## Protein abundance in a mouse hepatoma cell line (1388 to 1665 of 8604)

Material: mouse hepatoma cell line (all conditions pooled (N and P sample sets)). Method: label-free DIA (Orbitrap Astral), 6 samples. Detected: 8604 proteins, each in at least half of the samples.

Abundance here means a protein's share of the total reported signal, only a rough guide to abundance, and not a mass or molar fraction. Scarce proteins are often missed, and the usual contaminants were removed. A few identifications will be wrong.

rank,gene_name,protein,amount (ppm)
1388,Nup43,Nucleoporin Nup43,130
1389,Mcm7,DNA replication licensing factor MCM7,130
1390,Ddx46,Probable ATP-dependent RNA helicase DDX46,130
1391,Rnf2,E3 ubiquitin-protein ligase RING2,130
1392,Ppox,Protoporphyrinogen oxidase,130
1393,Xpnpep3,Xaa-Pro aminopeptidase 3,130
1394,Slc25a11,Mitochondrial 2-oxoglutarate/malate carrier protein,130
1395,Taldo1,Transaldolase,130
1396,Dctn2,Dynactin subunit 2,130
1397,Abcd2,ATP-binding cassette sub-family D member 2,130
1398,Irs1,Insulin receptor substrate 1,130
1399,Mecr,"Enoyl-[acyl-carrier-protein] reductase, mitochondrial",130
1400,Nln,"Neurolysin, mitochondrial",130
1401,Bcl2l13,Bcl-2-like protein 13,130
1402,Tcea1,Transcription elongation factor A protein 1,130
1403,Upf1,Regulator of nonsense transcripts 1,130
1404,Mrps30,Large ribosomal subunit protein mL65,130
1405,Ctsa,Lysosomal protective protein,130
1406,Plin3,Perilipin-3,130
1407,Tra2a,Transformer-2 protein homolog alpha,130
1408,Bcl2l1,Bcl-2-like protein 1,130
1409,Ube2m,NEDD8-conjugating enzyme Ubc12,130
1410,Wdr3,WD repeat-containing protein 3,130
1411,Dhrs3,Short-chain dehydrogenase/reductase 3,130
1412,Mvp,Major vault protein,130
1413,Lmnb2,Lamin-B2,130
1414,gag,human endogenous retrovirus K endopeptidase,130
1415,Erap1,Endoplasmic reticulum aminopeptidase 1,130
1416,Mrps11,Small ribosomal subunit protein uS11m,130
1417,Mrps15,Small ribosomal subunit protein uS15m,130
1418,Naxd,ATP-dependent (S)-NAD(P)H-hydrate dehydratase,130
1419,Hccs,Holocytochrome c-type synthase,130
1420,Tmx4,Thioredoxin-related transmembrane protein 4,130
1421,Cnpy3,Protein canopy homolog 3,130
1422,Qki,KH domain-containing RNA-binding protein QKI,130
1423,Sars1,"Serine--tRNA ligase, cytoplasmic",120
1424,Zfp185,Zinc finger protein 185,120
1425,Lypla1,Acyl-protein thioesterase 1,120
1426,Cad,Multifunctional protein CAD,120
1427,Trnt1,"CCA tRNA nucleotidyltransferase 1, mitochondrial",120
1428,Mtco2,Cytochrome c oxidase subunit 2,120
1429,Tram1,Translocating chain-associated membrane protein 1,120
1430,Mrpl58,Large ribosomal subunit protein mL62,120
1431,Ciapin1,Anamorsin,120
1432,Atp5f1d,"ATP synthase F(1) complex subunit delta, mitochondrial",120
1433,Npm3,Nucleoplasmin-3,120
1434,Rcc2,Protein RCC2,120
1435,Atp6v0a1,V-type proton ATPase 116 kDa subunit a 1,120
1436,S100a4,Protein S100-A4,120
1437,Comtd1,Catechol O-methyltransferase domain-containing protein 1,120
1438,Atox1,Copper transport protein ATOX1,120
1439,Aldh18a1,Delta-1-pyrroline-5-carboxylate synthase,120
1440,Get3,ATPase GET3,120
1441,Ndufs6,"NADH dehydrogenase [ubiquinone] iron-sulfur protein 6, mitochondrial",120
1442,Acox1,Peroxisomal acyl-coenzyme A oxidase 1,120
1443,Vps29,Vacuolar protein sorting-associated protein 29,120
1444,Rabif,Guanine nucleotide exchange factor MSS4,120
1445,Kct2,Keratinocyte-associated transmembrane protein 2,120
1446,Plxnb2,Plexin-B2,120
1447,Ubxn1,UBX domain-containing protein 1,120
1448,Clip1,CAP-Gly domain-containing linker protein 1,120
1449,Gspt1,Eukaryotic peptide chain release factor GTP-binding subunit ERF3A,120
1450,Nup62,Nuclear pore glycoprotein p62,120
1451,Coro1b,Coronin-1B,120
1452,Brd3,Bromodomain-containing protein 3,120
1453,FAM120A,Constitutive coactivator of PPAR-gamma-like protein 1,120
1454,Jund,Transcription factor JunD,120
1455,Nup155,Nuclear pore complex protein Nup155,120
1456,Stub1,E3 ubiquitin-protein ligase CHIP,120
1457,Usp5,Ubiquitin carboxyl-terminal hydrolase 5,120
1458,Letm1,Mitochondrial proton/calcium exchanger protein,120
1459,Ppme1,Protein phosphatase methylesterase 1,120
1460,Aldh1a7,"Aldehyde dehydrogenase, cytosolic 1",120
1461,Psmb4,Proteasome subunit beta type-4,120
1462,Ap1b1,AP-1 complex subunit beta-1,120
1463,Grsf1,G-rich sequence factor 1,120
1464,Rcc1,Regulator of chromosome condensation,120
1465,Mrps26,Small ribosomal subunit protein mS26,120
1466,Mrpl13,Large ribosomal subunit protein uL13m,120
1467,Tmem123,Porimin,120
1468,Slc1a4,Neutral amino acid transporter A,120
1469,Afg3l1,Mitochondrial inner membrane m-AAA protease component AFG3L1,120
1470,Mrpl45,Large ribosomal subunit protein mL45,120
1471,Ppp3r1,Calcineurin subunit B type 1,120
1472,Wbp11,WW domain-binding protein 11,120
1473,Pak1ip1,p21-activated protein kinase-interacting protein 1,120
1474,Mfge8,Lactadherin,120
1475,Abhd11,sn-1-specific diacylglycerol lipase ABHD11,120
1476,Serpinb11,Serpin B11,120
1477,Ipo5,Importin-5,120
1478,Tmem205,Transmembrane protein 205,120
1479,Oga,Protein O-GlcNAcase,120
1480,Rrp1b,Ribosomal RNA processing protein 1 homolog B,120
1481,Rnf114,E3 ubiquitin-protein ligase RNF114,120
1482,Impdh2,Inosine-5'-monophosphate dehydrogenase 2,120
1483,Actl6a,Actin-like protein 6A,120
1484,Strn,Striatin,120
1485,Pdhx,"Pyruvate dehydrogenase protein X component, mitochondrial",120
1486,Rbm7,RNA-binding protein 7,120
1487,Casp6,Caspase-6,120
1488,Ppig,Peptidyl-prolyl cis-trans isomerase G,120
1489,Larp7,La-related protein 7,120
1490,Fubp3,Far upstream element (FUSE) binding protein 3,120
1491,Aqr,RNA helicase aquarius,120
1492,Zfp638,Zinc finger protein 638,120
1493,Ndufaf2,NADH dehydrogenase [ubiquinone] 1 alpha subcomplex assembly factor 2,120
1494,Abcb7,"Iron-sulfur clusters transporter ABCB7, mitochondrial",120
1495,Bcl7c,B-cell CLL/lymphoma 7 protein family member C,120
1496,Ifitm2,Interferon-induced transmembrane protein 2,120
1497,Spcs3,Signal peptidase complex subunit 3,120
1498,Eif3d,Eukaryotic translation initiation factor 3 subunit D,120
1499,Sf3b5,Splicing factor 3B subunit 5,120
1500,Qrsl1,"Glutamyl-tRNA(Gln) amidotransferase subunit A, mitochondrial",120
1501,Nsun4,5-cytosine rRNA methyltransferase NSUN4,120
1502,Pdlim2,PDZ and LIM domain protein 2,120
1503,Hmg20a,High mobility group protein 20A,120
1504,Ddx27,Probable ATP-dependent RNA helicase DDX27,120
1505,Ppfibp1,Liprin-beta-1,120
1506,Rhog,Rho-related GTP-binding protein RhoG,120
1507,Vamp8,Vesicle-associated membrane protein 8,120
1508,Lyar,Cell growth-regulating nucleolar protein,120
1509,Tor1aip2,Torsin-1A-interacting protein 2,120
1510,Tm9sf2,Transmembrane 9 superfamily member 2,120
1511,Jup,Junction plakoglobin,120
1512,Cnot1,CCR4-NOT transcription complex subunit 1,120
1513,Tspan9,Tetraspanin-9,120
1514,Mccc1,"Methylcrotonoyl-CoA carboxylase subunit alpha, mitochondrial",120
1515,Acly,ATP-citrate synthase,120
1516,Gpt2,Alanine aminotransferase 2,110
1517,Plscr1,Phospholipid scramblase 1,110
1518,Ostf1,Osteoclast-stimulating factor 1,110
1519,Sparc,SPARC,110
1520,Stt3b,Dolichyl-diphosphooligosaccharide--protein glycosyltransferase subunit STT3B,110
1521,Bacc1,BPTF-associated chromatin complex component 1,110
1522,Irgm1,Immunity-related GTPase family M protein 1,110
1523,Polr1d,DNA-directed RNA polymerases I and III subunit RPAC2,110
1524,Mrpl49,Large ribosomal subunit protein mL49,110
1525,Rbp1,Retinol-binding protein 1,110
1526,H2ac4/H2ac6/H2ac7/…,Histone H2A type 1-B,110
1527,Dmap1,DNA methyltransferase 1-associated protein 1,110
1528,Slc25a21,Mitochondrial 2-oxodicarboxylate carrier,110
1529,Coro1c,Coronin-1C,110
1530,Mrpl18,Large ribosomal subunit protein uL18m,110
1531,Nol11,Nucleolar protein 11,110
1532,Msln,Mesothelin,110
1533,Apool,MICOS complex subunit Mic27,110
1534,Arl6ip4,ADP-ribosylation factor-like protein 6-interacting protein 4,110
1535,Fkbp5,Peptidyl-prolyl cis-trans isomerase FKBP5,110
1536,Hexim1,Protein HEXIM1,110
1537,Ceacam1,Cell adhesion molecule CEACAM1,110
1538,Ccdc51,Mitochondrial potassium channel,110
1539,Poldip2,Polymerase delta-interacting protein 2,110
1540,Macf1,"Microtubule-actin cross-linking factor 1, isoforms 1/2/3/4",110
1541,Mcm5,DNA replication licensing factor MCM5,110
1542,Rbm15,RNA-binding protein 15,110
1543,Mrpl46,Large ribosomal subunit protein mL46,110
1544,Yars1,"Tyrosine--tRNA ligase, cytoplasmic",110
1545,Commd10,COMM domain-containing protein 10,110
1546,Gtpbp4,GTP-binding protein 4,110
1547,Agrn,Agrin,110
1548,Isca2,"Iron-sulfur cluster assembly 2 homolog, mitochondrial",110
1549,Dld,"Dihydrolipoyl dehydrogenase, mitochondrial",110
1550,Mrps10,Small ribosomal subunit protein uS10m,110
1551,Qars1,Glutamine--tRNA ligase,110
1552,Aldh5a1,"Succinate-semialdehyde dehydrogenase, mitochondrial",110
1553,Sec24c,"Sec24 related gene family, member C (S. cerevisiae)",110
1554,Psmb3,Proteasome subunit beta type-3,110
1555,Mcee,"Methylmalonyl-CoA epimerase, mitochondrial",110
1556,Hmgcl,"Hydroxymethylglutaryl-CoA lyase, mitochondrial",110
1557,Gatad2b,Transcriptional repressor p66-beta,110
1558,Mia3,Transport and Golgi organization protein 1 homolog,110
1559,Ccnt1,Cyclin-T1,110
1560,Trim24,Transcription intermediary factor 1-alpha,110
1561,Cobll1,Cordon-bleu protein-like 1,110
1562,Fdx2,"Ferredoxin-2, mitochondrial",110
1563,Adnp,Activity-dependent neuroprotector homeobox protein,110
1564,Nol6,Nucleolar protein 6,110
1565,Apobr,Apolipoprotein B receptor,110
1566,Ifi30,Gamma-interferon-inducible lysosomal thiol reductase,110
1567,Nceh1,Neutral cholesterol ester hydrolase 1,110
1568,Golt1b,Vesicle transport protein GOT1B,110
1569,Picalm,Phosphatidylinositol-binding clathrin assembly protein,110
1570,Trip10,Cdc42-interacting protein 4,110
1571,Gca,Grancalcin,110
1572,Nxf1,Nuclear RNA export factor 1,110
1573,Wdr36,WD repeat domain 36,110
1574,Rfc2,Replication factor C subunit 2,110
1575,Vkorc1l1,Vitamin K epoxide reductase complex subunit 1-like protein 1,110
1576,Mthfd2,"Bifunctional methylenetetrahydrofolate dehydrogenase/cyclohydrolase, mitochondrial",110
1577,Pnpla6,Patatin-like phospholipase domain-containing protein 6,110
1578,Ppih,Peptidyl-prolyl cis-trans isomerase H,110
1579,Las1l,Ribosomal biogenesis protein LAS1L,110
1580,Emc6,ER membrane protein complex subunit 6,110
1581,Smarcc1,SWI/SNF complex subunit SMARCC1,110
1582,Sec13,Protein SEC13 homolog,110
1583,Mrps17,Small ribosomal subunit protein uS17m,110
1584,Agfg1,Arf-GAP domain and FG repeat-containing protein 1,110
1585,Nob1,RNA-binding protein NOB1,110
1586,Cyp2s1,Cytochrome P450 2S1,110
1587,Pals2,Protein PALS2,110
1588,Stx4,Syntaxin-4,110
1589,U2surp,U2 snRNP-associated SURP motif-containing protein,110
1590,Adprs,ADP-ribosylhydrolase ARH3,110
1591,Cpm,Carboxypeptidase M,110
1592,Fam98b,Protein FAM98B,110
1593,Supv3l1,"ATP-dependent RNA helicase SUPV3L1, mitochondrial",110
1594,Atp6ap1,V-type proton ATPase subunit S1,110
1595,Pdlim7,PDZ and LIM domain protein 7,110
1596,Cebpz,CCAAT/enhancer-binding protein zeta,110
1597,Cpsf2,Cleavage and polyadenylation specificity factor subunit 2,110
1598,Sptlc1,Serine palmitoyltransferase 1,110
1599,Tnks1bp1,182 kDa tankyrase-1-binding protein,110
1600,Pqbp1,Polyglutamine-binding protein 1,110
1601,Hgs,Hepatocyte growth factor-regulated tyrosine kinase substrate,110
1602,Cops8,COP9 signalosome complex subunit 8,110
1603,Pcyox1,Prenylcysteine oxidase 1,110
1604,Tmx1,Thioredoxin-related transmembrane protein 1,110
1605,Luc7l3,Luc7-like protein 3,110
1606,Nenf,Neudesin,110
1607,Thoc1,THO complex subunit 1,110
1608,Lsm6,U6 snRNA-associated Sm-like protein LSm6,110
1609,Pfdn5,Prefoldin subunit 5,110
1610,Atp6v1g1,V-type proton ATPase subunit G 1,110
1611,Nemp1,Nuclear envelope integral membrane protein 1,110
1612,Chtop,Chromatin target of PRMT1 protein,110
1613,Dda1,DET1- and DDB1-associated protein 1,110
1614,Rpa1,Replication protein A 70 kDa DNA-binding subunit,110
1615,Slc12a7,Solute carrier family 12 member 7,110
1616,Emc8,ER membrane protein complex subunit 8,110
1617,Elp1,Elongator complex protein 1,110
1618,Xrcc1,DNA repair protein XRCC1,110
1619,Tma16,Translation machinery-associated protein 16,110
1620,Smpdl3b,Acid sphingomyelinase-like phosphodiesterase 3b,110
1621,Eif3i,Eukaryotic translation initiation factor 3 subunit I,110
1622,Copb2,Coatomer subunit beta',110
1623,Cdk1,Cyclin-dependent kinase 1,110
1624,Cfl2,Cofilin-2,110
1625,Ralb,Ras-related protein Ral-B,110
1626,Snx18,Sorting nexin-18,110
1627,Cdh10,Cadherin-10,110
1628,Ramac,RNA guanine-N7 methyltransferase activating subunit,110
1629,Rbm10,RNA-binding protein 10,100
1630,Fip1l1,Pre-mRNA 3'-end-processing factor FIP1,100
1631,Polr1c,DNA-directed RNA polymerases I and III subunit RPAC1,100
1632,Nid1,Nidogen-1,100
1633,Cbx1,Chromobox protein homolog 1,100
1634,Pafah1b3,Platelet-activating factor acetylhydrolase IB subunit alpha1,100
1635,Cox17,Cytochrome c oxidase copper chaperone,100
1636,Snrpb2,U2 small nuclear ribonucleoprotein B'',100
1637,Wdr5,WD repeat-containing protein 5,100
1638,Nradd,Death domain-containing membrane protein NRADD,100
1639,Ctnnbl1,Beta-catenin-like protein 1,100
1640,Gart,Trifunctional purine biosynthetic protein adenosine-3,100
1641,Cybc1,Cytochrome b-245 chaperone 1,100
1642,Atp13a1,Endoplasmic reticulum transmembrane helix translocase,100
1643,Btf3,Transcription factor BTF3,100
1644,Cpe,Carboxypeptidase E,100
1645,Bnip1,Vesicle transport protein SEC20,100
1646,Ubqln4,Ubiquilin-4,100
1647,Ppil1,Peptidyl-prolyl cis-trans isomerase-like 1,100
1648,Ak4,"Adenylate kinase 4, mitochondrial",100
1649,Exosc2,Exosome complex component RRP4,100
1650,Sec63,Translocation protein SEC63 homolog,100
1651,Eif2a,Eukaryotic translation initiation factor 2A,100
1652,Snx1,Sorting nexin-1,100
1653,Pop1,"Processing of 1, ribonuclease P/MRP family, (S. cerevisiae)",100
1654,Wdr26,WD repeat-containing protein 26,100
1655,Zbtb7b,Zinc finger and BTB domain-containing protein 7B,100
1656,Cox5a,"Cytochrome c oxidase subunit 5A, mitochondrial",100
1657,Rab1a,Ras-related protein Rab-1A,100
1658,Adh5,Alcohol dehydrogenase class-3,100
1659,Pnp,Purine nucleoside phosphorylase,100
1660,Glipr2,Golgi-associated plant pathogenesis-related protein 1,100
1661,Sec23b,Protein transport protein Sec23B,100
1662,Zmpste24,CAAX prenyl protease 1 homolog,100
1663,Atp6v1e1,V-type proton ATPase subunit E 1,100
1664,Rprd1b,Regulation of nuclear pre-mRNA domain-containing protein 1B,100
1665,Ptpn1,Tyrosine-protein phosphatase non-receptor type 1,100